## Myo19 Unconventional myosin-XIX in Rattus norvegicus

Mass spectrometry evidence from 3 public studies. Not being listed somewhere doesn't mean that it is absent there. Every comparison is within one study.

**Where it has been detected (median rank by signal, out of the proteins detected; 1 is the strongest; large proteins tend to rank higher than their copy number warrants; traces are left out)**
• liver; #2800 of 4100 (1 study)
• kidney tubules; #3700 of 5900 (1 study)
• INS-1E cells; #4800 of 10000 (1 study)

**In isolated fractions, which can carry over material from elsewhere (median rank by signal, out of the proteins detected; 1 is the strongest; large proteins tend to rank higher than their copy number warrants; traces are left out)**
• INS-1E cells, nucleus; #1100 of 9300 (1 study)

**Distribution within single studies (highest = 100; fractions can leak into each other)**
• fractions of INS-1E cells: nucleus 100, whole 8, membranes 5

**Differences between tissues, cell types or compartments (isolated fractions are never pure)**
• membrane fraction vs total lysate [Rattus norvegicus INS-1E cells]: 2-fold lower (n=3)
• nucleus vs total lysate [Rattus norvegicus INS-1E cells]: 11-fold higher (n=3)